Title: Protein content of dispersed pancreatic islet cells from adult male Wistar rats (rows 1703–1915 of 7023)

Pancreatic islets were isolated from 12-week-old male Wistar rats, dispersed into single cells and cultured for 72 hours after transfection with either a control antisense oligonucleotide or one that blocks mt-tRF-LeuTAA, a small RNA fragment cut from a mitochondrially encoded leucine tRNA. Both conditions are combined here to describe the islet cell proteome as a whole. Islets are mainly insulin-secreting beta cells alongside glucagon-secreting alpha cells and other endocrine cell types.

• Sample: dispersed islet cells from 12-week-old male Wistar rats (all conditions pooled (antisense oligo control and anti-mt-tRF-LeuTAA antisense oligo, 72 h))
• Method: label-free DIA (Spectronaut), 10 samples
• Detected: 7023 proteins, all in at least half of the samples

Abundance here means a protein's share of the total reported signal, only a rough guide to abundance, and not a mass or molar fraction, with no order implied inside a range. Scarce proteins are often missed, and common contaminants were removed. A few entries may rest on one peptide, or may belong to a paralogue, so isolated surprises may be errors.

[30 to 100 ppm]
• A0A0G2JWZ2 – Amine oxidase
• Aak1 – AP2-associated protein kinase 1
• Aarsd1 – Alanyl-tRNA editing protein Aarsd1
• Abhd12 – Lysophosphatidylserine lipase ABHD12
• Abhd6 – Monoacylglycerol lipase ABHD6
• Acsf3 – Acyl-CoA synthetase family member 3
• Actg2 – Actin, gamma-enteric smooth muscle
• Acy1a – Aminoacylase-1A
• Add1 – Alpha-adducin
• Adpgk – ADP-dependent glucokinase
• Adsl – Adenylosuccinate lyase
• Afdn – Afadin
• Ankfy1 – Ankyrin repeat and FYVE domain-containing 1
• Arfgap1 – ADP-ribosylation factor GTPase-activating protein 1
• Arl3 – ADP-ribosylation factor-like protein 3
• Arsa – Arylsulfatase A
• Ascc3 – Activating signal cointegrator 1 complex subunit 3
• Asl – Argininosuccinate lyase
• Atl2 – Atlastin GTPase 2
• Atp6ap1 – ATPase, H+ transporting, lysosomal accessory protein 1
• B4galt4 – Beta-1,4-galactosyltransferase 4
• Basp1 – Brain acid soluble protein 1
• Baz1b – Bromodomain adjacent to zinc finger domain protein 1B
• Bcap31 – B-cell receptor-associated protein
• Bgn – Biglycan
• Brox – BRO1 domain-containing protein BROX
• Btbd8 – BTB/POZ domain-containing protein 8
• Bzw1 – eIF5-mimic protein 2
• Cadm1 – Cell adhesion molecule 1
• Capg – Macrophage-capping protein
• Capns1 – Calpain small subunit 1
• Cd2ap – CD2-associated protein
• Chkb – Choline/ethanolamine kinase
• Cltrn – Collectrin
• Cnn3 – Calponin-3
• Coasy – Coenzyme A synthase
• Cobll1 – Cordon-bleu WH2 repeat protein-like 1
• Coq8b – Atypical kinase COQ8B, mitochondrial
• Coro2b – Coronin
• Cpn1 – Carboxypeptidase N catalytic chain
• Cpne1 – Copine-1
• Cpped1 – Serine/threonine-protein phosphatase CPPED1
• Cryba2 – BetaA2-crystallin
• Cul1 – Cul1 protein
• Czib – CXXC motif containing zinc binding protein
• Denr – Density-regulated protein
• Dkc1 – H/ACA ribonucleoprotein complex subunit DKC1
• Dnaja3 – DnaJ heat shock protein family (Hsp40) member A3
• Dpp9 – Dipeptidyl peptidase 9
• Dynlrb1 – Dynein light chain roadblock-type 1
• Ehd4 – EH-domain-containing 4
• Eif2b5 – Translation initiation factor eIF2B subunit epsilon
• Elp3 – Elongator complex protein 3
• Emc8 – ER membrane protein complex subunit 8
• Enpp4 – AP3A hydrolase
• Eps15 – Epidermal growth factor receptor pathway substrate 15
• Erc1 – ELKS/Rab6-interacting/CAST family member 1
• Ermp1 – Endoplasmic reticulum metallopeptidase 1
• Ethe1 – ETHE1, persulfide dioxygenase
• Exoc2 – Exocyst complex component 2
• Faah – Fatty-acid amide hydrolase 1
• Fam162a – Protein FAM162A
• Fam3a – FAM3 metabolism-regulating-signaling molecule A
• Fbxo6 – F-box only protein 6
• Fdps – Farnesyl pyrophosphate synthase
• Fgl2 – Fibrinogen-like 2
• Fis1 – Mitochondrial fission 1 protein
• Fkbp15 – Peptidylprolyl isomerase
• Fkbp5 – Peptidylprolyl isomerase
• Fuca1 – Tissue alpha-L-fucosidase
• Fus – FUS RNA-binding protein
• Fyco1 – FYVE and coiled-coil domain autophagy adaptor 1
• Galns – N-acetylgalactosamine-6-sulfatase
• Gcc2 – GRIP and coiled-coil domain-containing protein 2
• Gcdh – Glutaryl-CoA dehydrogenase
• Gclc – Glutamate--cysteine ligase catalytic subunit
• Gdap1l1 – Ganglioside-induced differentiation-associated protein 1-like 1
• Gm2a – GM2 ganglioside activator
• Gnai3 – Guanine nucleotide-binding protein G(i) subunit alpha-3
• Gnaz – Guanine nucleotide-binding protein G(z) subunit alpha
• Gng4 – Guanine nucleotide-binding protein subunit gamma
• Gosr1 – Golgi SNAP receptor complex member 1
• Gphn – Gephyrin
• Gstm7 – Glutathione S-transferase Mu 7
• Gstt2 – Glutathione S-transferase theta-2
• Gtf2i – General transcription factor II-I
• Hmgcl – Hydroxymethylglutaryl-CoA lyase, mitochondrial
• Hsdl2 – Hydroxysteroid dehydrogenase-like protein 2
• Igtp – Interferon gamma-induced GTPase
• Itpkb – Inositol-trisphosphate 3-kinase B
• Kif1a – Kinesin-like protein KIF1A
• Kif2a – Kinesin-like protein KIF2A
• Lamtor1 – Ragulator complex protein LAMTOR1
• Lcp1 – Lymphocyte cytosolic protein 1
• LOC108348078 – ATP-dependent zinc metalloprotease YME1L1
• Lrrc40 – Leucine-rich repeat-containing 40
• Madd – MAP kinase-activating death domain protein
• Man1a1 – alpha-1,2-Mannosidase
• Man1b1 – Endoplasmic reticulum mannosyl-oligosaccharide 1,2-alpha-mannosidase
• Map2k2 – Dual specificity mitogen-activated protein kinase kinase 2
• Mark2 – Serine/threonine-protein kinase MARK2
• Mtor – Serine/threonine-protein kinase mTOR
• Naglu – N-acetyl-alpha-glucosaminidase
• Ndufa5 – NADH dehydrogenase [ubiquinone] 1 alpha subcomplex subunit 5
• Ndufb1 – NADH dehydrogenase [ubiquinone] 1 beta subcomplex subunit 1
• Nedd8 – Ubiquitin-like protein NEDD8
• Nfasc – Neurofascin
• Nmral1 – NmrA-like family domain-containing protein 1
• Nqo2 – Ribosyldihydronicotinamide dehydrogenase [quinone]
• Nrcam – Neuronal cell adhesion molecule
• Nt5dc2 – 5'-nucleotidase domain-containing protein 2
• Nup133 – Nucleoporin 133
• Nup62 – Nuclear pore glycoprotein p62
• P16391 – RT1 class I histocompatibility antigen, AA alpha chain
• Paip1 – Poly(A)-binding protein-interacting protein 1
• Pdcd10 – Programmed cell death protein 10
• Pde4dip – Myomegalin
• Pdlim5 – PDZ and LIM domain protein 5
• Pdlim7 – PDZ and LIM domain protein 7
• Pfdn6 – H2-K region expressed gene 2, rat orthologue
• Phactr1 – Phosphatase and actin regulator 1
• Pi4k2a – Phosphatidylinositol 4-kinase type 2-alpha
• Pigs – GPI-anchor transamidase component PIGS
• Pin1 – Peptidyl-prolyl cis-trans isomerase
• Plat – Tissue-type plasminogen activator
• Plod2 – Procollagen-lysine,2-oxoglutarate 5-dioxygenase 2
• Polr2a – DNA-directed RNA polymerase subunit
• Ppp2r2d – Serine/threonine-protein phosphatase 2A 55 kDa regulatory subunit B
• Ppp3ca – Protein phosphatase 3 catalytic subunit alpha
• Ppp4r1 – Serine/threonine-protein phosphatase 4 regulatory subunit 1
• Ppp6r1 – Protein phosphatase 6, regulatory subunit 1
• Prdx4 – Peroxiredoxin-4
• Psat1 – Phosphoserine aminotransferase
• Psmb5 – Proteasome subunit beta
• Psmd8 – 26S proteasome non-ATPase regulatory subunit 8
• Pspc1 – Paraspeckle component 1
• Ptpn1 – Tyrosine-protein phosphatase non-receptor type 1
• Rabep1 – Rab GTPase-binding effector protein 1
• Rabgap1 – G protein-coupled receptor 21 (Predicted), isoform CRA_a
• Rabggta – Geranylgeranyl transferase type-2 subunit alpha
• Rabl6 – RAB, member RAS oncogene family-like 6
• Rap1gap2 – RAP1 GTPase-activating protein 2
• Raver1 – Ribonucleoprotein PTB-binding 1
• Rbm10 – RNA-binding protein 10
• Rbp4 – Retinol-binding protein 4
• Rcc1 – LOC682908 protein
• Rcn2 – Reticulocalbin-2
• Rdh11 – Retinol dehydrogenase 11
• RGD1305350 – Similar to RIKEN cDNA 2510039O18
• RGD1561590 – 18 kDa Sin3-associated polypeptide
• Rhot1 – Ras homolog family member T1
• Rph3al – Rab effector Noc2
• Rpl34 – Large ribosomal subunit protein eL34
• Rsu1 – Ras suppressor protein 1
• Rufy1 – RUN and FYVE domain-containing 1
• S100a11 – Protein S100-A11
• Scly – Selenocysteine lyase
• Scyl1 – N-terminal kinase-like protein
• Sec24b – SEC24 homolog B, COPII coat complex component
• Sept8 – Septin-8
• Sgpl1 – Sphingosine-1-phosphate lyase 1
• Shmt1 – Serine hydroxymethyltransferase
• Sik3 – Non-specific serine/threonine protein kinase
• Skiv2l – Ski2-like RNA helicase
• Slc25a13 – Electrogenic aspartate/glutamate antiporter SLC25A13, mitochondrial
• Slc38a5 – Sodium-coupled neutral amino acid transporter 5
• Slk – Non-specific serine/threonine protein kinase
• Smap2 – Small ArfGAP2
• Snap25 – Synaptosomal-associated protein 25
• Snx27 – Sorting nexin family member 27, isoform CRA_b
• Snx4 – Sorting nexin 4
• Srp14 – Signal recognition particle 14 kDa protein
• Srsf9 – Serine/arginine-rich splicing factor 9
• Ssbp1 – Single-stranded DNA-binding protein, mitochondrial
• Stam – Signal transducing adaptor molecule
• Stk24 – Serine/threonine-protein kinase 24
• Strn4 – Striatin 4
• Sts – Steroid sulfatase
• Stxbp5 – Syntaxin-binding protein 5
• Sun1 – Sad1 and UNC84 domain-containing 1
• Synj2bp – Synaptojanin-2-binding protein
• Syt5 – Synaptotagmin-5
• Tbc1d23 – TBC1 domain family member 23
• Tep1 – Telomerase protein component 1
• Themis – RCG57294, isoform CRA_a
• Tial1 – Tia1 cytotoxic granule-associated RNA-binding protein-like 1
• Tiprl – TIP41-like protein
• Tmco1 – Calcium load-activated calcium channel
• Tmed5 – Transmembrane emp24 domain-containing protein 5
• Tmod3 – RCG25684, isoform CRA_a
• Tns3 – Tensin 3
• Tpm2 – Tropomyosin beta chain
• Tprkb – EKC/KEOPS complex subunit Tprkb
• Tra2b – Transformer-2 protein homolog beta
• Trnt1 – tRNA nucleotidyl transferase 1
• Tubb4a – Tubulin beta chain
• Uaca – Uveal autoantigen with coiled-coil domains and ankyrin repeats
• Ube2i – SUMO-conjugating enzyme UBC9
• Ube2o – Ubiquitin-conjugating enzyme E2O
• Ube2z – Ubiquitin-conjugating enzyme E2 Z
• Ube3a – Ubiquitin-protein ligase E3A
• Ubqln1 – Ubiquilin 1, isoform CRA_a
• Ubxn4 – UBX domain-containing protein 4
• Uchl3 – Ubiquitin carboxyl-terminal hydrolase isozyme L3
• Unc45a – Protein unc-45 homolog A
• Vamp2 – Vesicle-associated membrane protein 2
• Vbp1 – Prefoldin subunit 3
• Vps26b – Similar to Vacuolar protein sorting 26 homolog (VPS26 protein homolog), isoform CRA_a
• Vsnl1 – Visinin-like protein 1
• Wdr7 – WD repeat-containing protein 7
• Xrn2 – 5'-3' exoribonuclease
• Ylpm1 – YLP motif-containing protein 1
• Zfpl1 – Zinc finger protein-like 1